Plasmodium falciparum Uncharacterized protein (PF3D7_0313600)

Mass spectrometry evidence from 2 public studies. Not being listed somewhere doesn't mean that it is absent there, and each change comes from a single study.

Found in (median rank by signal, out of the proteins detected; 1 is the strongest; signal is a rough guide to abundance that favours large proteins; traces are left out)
cultured cells [no. 1100 of 4100 (1 study)]
stage V gametocytes [no. 1000 of 2300 (1 study)]
gametocytes [no. 2900 of 4300 (1 study)]

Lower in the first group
GID2 knockout vs wild type — Plasmodium falciparum parasites in cultured human red blood cells, whole cell lysate — 1.5x (n=5)
GD1 knockout vs wild type, day 3 — Plasmodium falciparum gametocytes in cultured human red blood cells — 3.8x (n=5)
GD1 knockout vs wild type, day 5 — Plasmodium falciparum gametocytes in cultured human red blood cells — 8.7x (n=5)
DPL deletion vs wild type, day 6 — Plasmodium falciparum IGP2 gametocytes in cultured human red blood cells — 1.5x (n=4)
DPL deletion vs wild type, day 9 — Plasmodium falciparum IGP2 gametocytes in cultured human red blood cells — 2.6x (n=4)
DPL deletion vs wild type, day 12 — Plasmodium falciparum IGP2 gametocytes in cultured human red blood cells — 2.2x (n=4)